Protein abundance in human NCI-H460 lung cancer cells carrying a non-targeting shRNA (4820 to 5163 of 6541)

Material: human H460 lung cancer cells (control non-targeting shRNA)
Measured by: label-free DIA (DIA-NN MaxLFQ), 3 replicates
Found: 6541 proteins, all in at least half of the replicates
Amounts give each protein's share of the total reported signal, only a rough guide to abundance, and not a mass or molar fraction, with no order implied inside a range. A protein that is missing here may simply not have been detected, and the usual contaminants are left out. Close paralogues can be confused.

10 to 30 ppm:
symbol	name
ABRAXAS1	BRCA1-A complex subunit Abraxas 1
ACSF2	Medium-chain acyl-CoA ligase ACSF2, mitochondrial
ACSL6	Long-chain-fatty-acid--CoA ligase 6
ADAM9	Disintegrin and metalloproteinase domain-containing protein 9
ADAT3	Probable inactive tRNA-specific adenosine deaminase-like protein 3
AFF1	AF4/FMR2 family member 1
AFF4	AF4/FMR2 family member 4
AGAP1	Arf-GAP with GTPase, ANK repeat and PH domain-containing protein 1
AIF1L	Allograft inflammatory factor 1-like
ALG6	Dolichyl pyrophosphate Man9GlcNAc2 alpha-1,3-glucosyltransferase
ALKBH2	DNA oxidative demethylase ALKBH2
ANK3	Ankyrin-3
ANKRD16	Ankyrin repeat domain-containing protein 16
ANO10	Anoctamin-10
AP5Z1	AP-5 complex subunit zeta-1
APBB2	Amyloid beta precursor protein binding family B member 2
ARFGAP3	ADP-ribosylation factor GTPase-activating protein 3
ARHGAP35	Rho GTPase-activating protein 35
ARHGEF10	Rho guanine nucleotide exchange factor 10
ARHGEF18	Rho guanine nucleotide exchange factor 18
ARHGEF6	Rho guanine nucleotide exchange factor 6
ARRB2	Beta-arrestin-2
ASAP3	Arf-GAP with SH3 domain, ANK repeat and PH domain-containing protein 3
ASPM	Abnormal spindle-like microcephaly-associated protein
ATG9A	Autophagy-related protein 9A
ATP5MJ	ATP synthase F(0) complex subunit j, mitochondrial
ATP7A	Copper-transporting ATPase 1
BAG5	BAG family molecular chaperone regulator 5
BBC3	Bcl-2-binding component 3, isoforms 1/2
BCOR	BCL-6 corepressor
BORCS7	BLOC-1-related complex subunit 7
BRCA1	Breast cancer type 1 susceptibility protein
BRPF3	Bromodomain and PHD finger-containing protein 3
C15orf40	UPF0235 protein C15orf40
C22orf39	Synaptic plasticity regulator PANTS
CAAP1	Caspase activity and apoptosis inhibitor 1
CACNA2D2	Voltage-dependent calcium channel subunit alpha-2/delta-2
CACTIN	Splicing factor Cactin
CAMSAP1	Calmodulin-regulated spectrin-associated protein 1
CANT1	Soluble calcium-activated nucleotidase 1
CARS2	Probable cysteine--tRNA ligase, mitochondrial
CASC3	Protein CASC3
CASP9	Caspase-9
CCDC91	Coiled-coil domain-containing protein 91
CCNDBP1	Cyclin-D1-binding protein 1
CCNL2	Cyclin-L2
CDAN1	Codanin-1
CDC25C	M-phase inducer phosphatase 3
CDC7	Cell division cycle 7-related protein kinase
CDK16	Cyclin-dependent kinase 16
CDK5RAP2	CDK5 regulatory subunit-associated protein 2
CDT1	DNA replication factor Cdt1
CENPM	Centromere protein M
CENPQ	Centromere protein Q
CEP76	Centrosomal protein of 76 kDa
CFAP36	Cilia- and flagella-associated protein 36
CFAP97	Cilia- and flagella-associated protein 97
CHD8	Chromodomain-helicase-DNA-binding protein 8
CINP	Cyclin-dependent kinase 2-interacting protein
CKAP2L	Cytoskeleton-associated protein 2-like
CLDND1	Claudin domain-containing protein 1
CNN1	Calponin-1
CNOT7	CCR4-NOT transcription complex subunit 7
COA1	Cytochrome c oxidase assembly factor 1 homolog
COQ8B	Atypical kinase COQ8B, mitochondrial
CPNE8	Copine-8
CRADD	Death domain-containing protein CRADD
CSNK1E	Casein kinase I isoform epsilon
CT55	Cancer/testis antigen 55
CXXC5	CXXC-type zinc finger protein 5
CYB561A3	Lysosomal membrane ascorbate-dependent ferrireductase CYB561A3
CYB5R4	Cytochrome b5 reductase 4
DAPK3	Death-associated protein kinase 3
DCAF10	DDB1- and CUL4-associated factor 10
DCAF11	DDB1- and CUL4-associated factor 11
DCTN6	Dynactin subunit 6
DENND1A	DENN domain-containing protein 1A
DENND4B	DENN domain-containing protein 4B
DERL2	Derlin-2
DHX34	Probable ATP-dependent RNA helicase DHX34
DHX40	Probable ATP-dependent RNA helicase DHX40
DICER1	Endoribonuclease Dicer
DLG3	Disks large homolog 3
DMD	Dystrophin
DNAAF2	Protein kintoun
DNAJC13	DnaJ homolog subfamily C member 13
DOCK9	Dedicator of cytokinesis protein 9
DOK1	Docking protein 1
DSG2	Desmoglein-2
DVL2	Segment polarity protein dishevelled homolog DVL-2
E2F4	Transcription factor E2F4
E4F1	Transcription factor E4F1
ECT2	Protein ECT2
EFR3A	Protein EFR3 homolog A
ERF	ETS domain-containing transcription factor ERF
ERICH1	Glutamate-rich protein 1
EXOC3L2	Exocyst complex component 3-like protein 2
FAM120B	Constitutive coactivator of peroxisome proliferator-activated receptor gamma
FAM76B	Protein FAM76B
FANCB	Fanconi anemia group B protein
FASTKD3	FAST kinase domain-containing protein 3, mitochondrial
FHIP2A	FHF complex subunit HOOK interacting protein 2A
FKBP9	Peptidyl-prolyl cis-trans isomerase FKBP9
FLCN	Folliculin
FRA10AC1	Protein FRA10AC1
GALT	Galactose-1-phosphate uridylyltransferase
GATD1	Glutamine amidotransferase-like class 1 domain-containing protein 1
GDAP2	Ganglioside-induced differentiation-associated protein 2
GGCX	Vitamin K-dependent gamma-carboxylase
GIGYF1	GRB10-interacting GYF protein 1
GLTP	Glycolipid transfer protein
GMIP	GEM-interacting protein
GNA11	Guanine nucleotide-binding protein subunit alpha-11
GTSE1	G2 and S phase-expressed protein 1
H6PD	GDH/6PGL endoplasmic bifunctional protein
HAUS6	HAUS augmin-like complex subunit 6
HHEX	Hematopoietically-expressed homeobox protein HHEX
HIP1	Huntingtin-interacting protein 1
HJURP	Holliday junction recognition protein
HMCES	Abasic site processing protein HMCES
HOMER1	Homer protein homolog 1
HOMEZ	Homeobox and leucine zipper protein Homez
HPS6	BLOC-2 complex member HPS6
HUS1	Checkpoint protein HUS1
HYPK	Huntingtin-interacting protein K
ICAM5	Intercellular adhesion molecule 5
IFT74	Intraflagellar transport protein 74 homolog
ING1	Inhibitor of growth protein 1
INO80E	INO80 complex subunit E
INTS15	Integrator complex subunit 15
INTS6L	Integrator complex subunit 6-like
IRF2BPL	Probable E3 ubiquitin-protein ligase IRF2BPL
ISCA1	Iron-sulfur cluster assembly 1 homolog, mitochondrial
ITFG2	KICSTOR complex protein ITFG2
ITGB5	Integrin beta-5
ITPKA	Inositol-trisphosphate 3-kinase A
JADE3	Protein Jade-3
JUNB	Transcription factor JunB
JUP	Junction plakoglobin
KANSL2	KAT8 regulatory NSL complex subunit 2
KAT2B	Histone acetyltransferase KAT2B
KAT5	Histone acetyltransferase KAT5
KCMF1	E3 ubiquitin-protein ligase KCMF1
KCT2	Keratinocyte-associated transmembrane protein 2
KDM1B	Lysine-specific histone demethylase 2
KDM4A	Lysine-specific demethylase 4A
KDM5B	Lysine-specific demethylase 5B
KIF13B	Kinesin-like protein KIF13B
KIF18A	Kinesin-like protein KIF18A
KIF1A	Kinesin-like protein KIF1A
KLF16	Krueppel-like factor 16
L3HYPDH	Trans-3-hydroxy-L-proline dehydratase
L3MBTL2	Lethal(3)malignant brain tumor-like protein 2
LARP1B	La-related protein 1B
LCP2	Lymphocyte cytosolic protein 2
LGALS3BP	Galectin-3-binding protein
LLGL1	Lethal(2) giant larvae protein homolog 1
LRRC14	Leucine-rich repeat-containing protein 14
LYL1	Protein lyl-1
LYSMD3	LysM and putative peptidoglycan-binding domain-containing protein 3
LZTR1	Leucine-zipper-like transcriptional regulator 1
MACO1	Macoilin
MAN2A2	Alpha-mannosidase 2x
MAP4K4	Mitogen-activated protein kinase kinase kinase kinase 4
MAP7D3	MAP7 domain-containing protein 3
MARF1	Meiosis regulator and mRNA stability factor 1
MCRIP2	MAPK regulated corepressor interacting protein 2
MCUB	Calcium uniporter regulatory subunit MCUb, mitochondrial
MED13	Mediator of RNA polymerase II transcription subunit 13
MED21	Mediator of RNA polymerase II transcription subunit 21
MINDY4	Probable ubiquitin carboxyl-terminal hydrolase MINDY-4
MOCS3	Adenylyltransferase and sulfurtransferase MOCS3
MRM2	rRNA methyltransferase 2, mitochondrial
MRPL30	Large ribosomal subunit protein uL30m
MRPL32	Large ribosomal subunit protein bL32m
MRTFB	Myocardin-related transcription factor B
MT-CO3	Cytochrome c oxidase subunit 3
MT2A/MT1G/MT1X	Metallothionein-2
MTIF3	Translation initiation factor IF-3, mitochondrial
MTMR12	Myotubularin-related protein 12
MYBL2	Myb-related protein B
MYC	Myc proto-oncogene protein
N4BP1	NEDD4-binding protein 1
NAA16	N-alpha-acetyltransferase 16, NatA auxiliary subunit
NCOA3	Nuclear receptor coactivator 3
NDOR1	NADPH-dependent diflavin oxidoreductase 1
NDUFAB1	Acyl carrier protein, mitochondrial
NDUFAF5	Arginine-hydroxylase NDUFAF5, mitochondrial
NFAT5	Nuclear factor of activated T-cells 5
NHEJ1	Non-homologous end-joining factor 1
NKIRAS2	NF-kappa-B inhibitor-interacting Ras-like protein 2
NME6	Nucleoside diphosphate kinase 6
NR3C1	Glucocorticoid receptor
OCRL	Inositol polyphosphate 5-phosphatase OCRL
ODF2	Outer dense fiber protein 2
OGFOD3	2-oxoglutarate and iron-dependent oxygenase domain-containing protein 3
OSBPL2	Oxysterol-binding protein-related protein 2
OTUD7B	OTU domain-containing protein 7B
OXR1	Oxidation resistance protein 1
PALM	Paralemmin-1
PANK2	Pantothenate kinase 2, mitochondrial
PAPOLG	Poly(A) polymerase gamma
PBXIP1	Pre-B-cell leukemia transcription factor-interacting protein 1
PEX12	Peroxisome assembly protein 12
PEX26	Peroxisome assembly protein 26
PHAF1	Phagosome assembly factor 1
PIP4K2B	Phosphatidylinositol 5-phosphate 4-kinase type-2 beta
PIP4P1	Type 1 phosphatidylinositol 4,5-bisphosphate 4-phosphatase
PKP2	Plakophilin-2
PLCL2	Inactive phospholipase C-like protein 2
PLD1	Phospholipase D1
PLEKHA2	Pleckstrin homology domain-containing family A member 2
PMS1	PMS1 protein homolog 1
PNMA8A	Paraneoplastic antigen-like protein 8A
PNPLA8	Calcium-independent phospholipase A2-gamma
POGLUT2	Protein O-glucosyltransferase 2
PPIP5K1	Inositol hexakisphosphate and diphosphoinositol-pentakisphosphate kinase 1
PPM1H	Protein phosphatase 1H
PPP1R12C	Protein phosphatase 1 regulatory subunit 12C
PPP1R13L	RelA-associated inhibitor
PRCC	Proline-rich protein PRCC
PRDM2	PR domain zinc finger protein 2
PRKCD	Protein kinase C delta type
PRMT9	Protein arginine N-methyltransferase 9
PROSER2	Proline and serine-rich protein 2
PRRC2B	Protein PRRC2B
PSMB9	Proteasome subunit beta type-9
PTGFRN	Prostaglandin F2 receptor negative regulator
PTPRS	Receptor-type tyrosine-protein phosphatase S
PTRH1	Peptidyl-tRNA hydrolase
PXK	PX domain-containing protein kinase-like protein
RABEP1	Rab GTPase-binding effector protein 1
RABGAP1L	Rab GTPase-activating protein 1-like
RABGEF1	Rab5 GDP/GTP exchange factor
RAC3	Ras-related C3 botulinum toxin substrate 3
RAD54L2	Helicase ARIP4
RAD9A	Cell cycle checkpoint control protein RAD9A
RAP1GAP	Rap1 GTPase-activating protein 1
RASSF5	Ras association domain-containing protein 5
RBBP9	Serine hydrolase RBBP9
RBM41	RNA-binding protein 41
RBM45	RNA-binding protein 45
RCCD1	RCC1 domain-containing protein 1
RFX2	DNA-binding protein RFX2
RILPL1	RILP-like protein 1
RINL	Ras and Rab interactor-like protein
RIPOR1	Rho family-interacting cell polarization regulator 1
RNF14	E3 ubiquitin-protein ligase RNF14
RNF25	E3 ubiquitin-protein ligase RNF25
RP2	Protein XRP2
RSBN1	Lysine-specific demethylase 9
RTF2	Replication termination factor 2
RUFY3	Protein RUFY3
SBF1	Myotubularin-related protein 5
SCAI	Protein SCAI
SEC24D	Protein transport protein Sec24D
SERINC3	Serine incorporator 3
SETX	Probable helicase senataxin
SGF29	SAGA-associated factor 29
SGSH	N-sulphoglucosamine sulphohydrolase
SH3BP5L	SH3 domain-binding protein 5-like
SIK2	Serine/threonine-protein kinase SIK2
SIK3	Serine/threonine-protein kinase SIK3
SIKE1	Suppressor of IKBKE 1
SKA2	Spindle and kinetochore-associated protein 2
SKP2	S-phase kinase-associated protein 2
SLC12A4	Solute carrier family 12 member 4
SLC12A7	Solute carrier family 12 member 7
SLC25A40	Mitochondrial glutathione transporter SLC25A40
SLC38A10	Solute carrier family 38 member 10
SLC39A11	Zinc transporter ZIP11
SMARCAL1	SWI/SNF-related matrix-associated actin-dependent regulator of chromatin subfamily A-like protein 1
SMG1	Serine/threonine-protein kinase SMG1
SMG6	Telomerase-binding protein EST1A
SNX15	Sorting nexin-15
SPDL1	Protein Spindly
SPG11	Spatacsin
SPG7	Mitochondrial inner membrane m-AAA protease component paraplegin
SRBD1	S1 RNA-binding domain-containing protein 1
SRXN1	Sulfiredoxin-1
SS18L2	SS18-like protein 2
ST3GAL2	CMP-N-acetylneuraminate-beta-galactosamide-alpha-2,3-sialyltransferase 2
STEAP3	Metalloreductase STEAP3
STK11IP	Serine/threonine-protein kinase 11-interacting protein
STK3	Serine/threonine-protein kinase 3
SURF2	Surfeit locus protein 2
SYF2	Pre-mRNA-splicing factor SYF2
TACO1	Translational activator of cytochrome c oxidase 1
TADA2B	Transcriptional adapter 2-beta
TAF4	Transcription initiation factor TFIID subunit 4
TAF5L	TAF5-like RNA polymerase II p300/CBP-associated factor-associated factor 65 kDa subunit 5L
TAF6L	TAF6-like RNA polymerase II p300/CBP-associated factor-associated factor 65 kDa subunit 6L
TAF7	Transcription initiation factor TFIID subunit 7
TAP1	Antigen peptide transporter 1
TARBP1	tRNA (guanosine(18)-2'-O)-methyltransferase TARBP1
TARS3	Threonine--tRNA ligase 2, cytoplasmic
TBC1D22B	TBC1 domain family member 22B
TCF12	Transcription factor 12
TCF25	Ribosome quality control complex subunit TCF25
TDRD3	Tudor domain-containing protein 3
TFCP2	Alpha-globin transcription factor CP2
TFE3	Transcription factor E3
THAP12	52 kDa repressor of the inhibitor of the protein kinase
THTPA	Thiamine-triphosphatase
TK2	Thymidine kinase 2, mitochondrial
TMC6	Transmembrane channel-like protein 6
TMEM177	Transmembrane protein 177
TMEM87A	Transmembrane protein 87A
TMF1	TATA element modulatory factor
TMTC3	Protein O-mannosyl-transferase TMTC3
TNFRSF8	Tumor necrosis factor receptor superfamily member 8
TOP3A	DNA topoisomerase 3-alpha
TP53BP2	Apoptosis-stimulating of p53 protein 2
TP53I3	Quinone oxidoreductase PIG3
TRAF4	TNF receptor-associated factor 4
TRIM14	Tripartite motif-containing protein 14
TRIOBP	TRIO and F-actin-binding protein
TRMT12	tRNA wybutosine-synthesizing protein 2 homolog
TTF1	Transcription termination factor 1
TUBE1	Tubulin epsilon chain
TUT1	Speckle targeted PIP5K1A-regulated poly(A) polymerase
UBAC2	Ubiquitin-associated domain-containing protein 2
UBE3D	E3 ubiquitin-protein ligase E3D
UGT8	2-hydroxyacylsphingosine 1-beta-galactosyltransferase
UHRF2	E3 ubiquitin-protein ligase UHRF2
UNC119B	Protein unc-119 homolog B
USP42	Ubiquitin carboxyl-terminal hydrolase 42
VAMP4	Vesicle-associated membrane protein 4
VPS37B	Vacuolar protein sorting-associated protein 37B
VPS39	Vam6/Vps39-like protein
WDR24	GATOR2 complex protein WDR24
WDR35	WD repeat-containing protein 35
WDR45	WD repeat domain phosphoinositide-interacting protein 4
WDTC1	WD and tetratricopeptide repeats protein 1
WIPF1	WAS/WASL-interacting protein family member 1
WRN	Bifunctional 3'-5' exonuclease/ATP-dependent helicase WRN
WWOX	WW domain-containing oxidoreductase
ZBTB34	Zinc finger and BTB domain-containing protein 34
ZCCHC17	Zinc finger CCHC domain-containing protein 17
ZFX	Zinc finger X-chromosomal protein
ZMAT2	Zinc finger matrin-type protein 2
ZNF273	Zinc finger protein 273
ZNF511	Zinc finger protein 511
ZNF813	Zinc finger protein 813